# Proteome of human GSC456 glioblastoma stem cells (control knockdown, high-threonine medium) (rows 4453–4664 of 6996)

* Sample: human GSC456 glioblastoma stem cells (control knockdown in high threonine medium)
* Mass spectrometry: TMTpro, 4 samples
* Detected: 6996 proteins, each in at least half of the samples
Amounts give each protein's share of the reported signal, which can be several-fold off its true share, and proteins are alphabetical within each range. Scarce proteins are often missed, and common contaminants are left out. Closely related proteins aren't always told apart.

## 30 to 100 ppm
* ABL2
* ADAM15
* ADAM17
* ADAT1
* AKT2
* ALAD
* ALG12
* ALKBH4
* AMDHD2
* AMFR
* APOBEC3C
* ARHGAP26
* ARID1B
* ARL1
* ARL2BP
* ATAT1
* ATP5ME
* ATP5MJ
* ATP6AP1
* ATP6V0C
* ATRIP
* ATXN3
* BAG1
* BBS7
* BCAM
* BRAF
* C7orf25
* C8orf76
* CAMKK1
* CAPS
* CBR4
* CD63
* CD9
* CDR2L
* CENPV
* CERS5
* CHCHD4
* CNOT6L
* CNOT7
* COA3
* COMMD9
* COMTD1
* COQ3
* COQ8B
* COX7B
* CPNE2
* CRABP1
* CTIF
* DAD1
* DCP2
* DHRS7B
* DNAJB4
* DTD2
* LIM zinc-binding domain-containing protein (E5RGS7)
* EMC10
* ENO3
* ERO1B
* FAM20B
* FAM32A
* FAM76B
* FLNC
* FLT4
* FLYWCH2
* FNTB
* FOXK2
* GANC
* GFPT2
* GLTP
* GLUD2
* GON7
* GPALPP1
* GPAT3
* GPR89B
* GPRC5B
* GRAMD1A
* GTF2A1
* HACE1
* HAUS2
* HAUS5
* HMG20A
* ICAM5
* IFT56
* ILRUN
* INIP
* INTS12
* INTS14
* KDELR1
* KIF1B
* KIF23
* KMT2C
* KSR1
* KTI12
* KYAT1
* LAMTOR4
* LRRC41
* MAP2K7
* MBD2
* MCM3AP
* MED20
* MEX3A
* MIF4GD
* MON1B
* MRPS24
* MSI2
* MSTO1
* MTARC1
* MYH14
* MYO19
* NAT14
* NCBP2AS2
* NDRG4
* NDUFAF4
* NDUFB9
* NIPBL
* NISCH
* NME1
* NPRL3
* NR2C2AP
* NUPL2
* OSBPL10
* OSBPL11
* OSBPL5
* OSGEPL1
* PAFAH1B2
* PAIP2
* PCIF1
* PIK3C2A
* PIK3R2
* PIP4K2A
* PLCD1
* PLCH1
* PLEKHM2
* PNMA1
* POGK
* POLR2I
* PPP1R9A
* PPP2CA
* PPP2R2D
* PPP3R1
* PPP6R2
* PUS3
* RAB11A
* RAB24
* RAB35
* RBIS
* RBL2
* RFT1
* RHBDD2
* RMND5A
* RPP40
* RPS27L
* RTKN
* RXRB
* S100A10
* SALL2
* SAR1B
* SDF2
* SERINC1
* SETMAR
* SHCBP1
* SIAE
* SLBP
* SLC22A23
* SLC25A19
* SLC2A1
* SLC6A8
* SPC24
* SPDL1
* SSBP2
* SSH1
* STK11IP
* STK38L
* STX17
* STX2
* STXBP4
* SYF2
* SYNGR2
* TAF1
* THADA
* TMEM231
* TMEM263
* TMEM65
* TMSB10
* TOE1
* TOP2A
* TOR1A
* TPRKB
* TRAF7
* TRAPPC10
* TRAPPC13
* TRAPPC4
* TRIM26
* TRIM32
* TRNAU1AP
* TUBGCP5
* TXNIP
* UBAP1
* UBE2A
* UNC119
* WASF1
* WASH2P
* WBP4
* WDR41
* WDR59
* WDR74
* WDSUB1
* WRN
* XIAP
* ZFYVE21
* ZNF346
* ZNF48
* ZNHIT6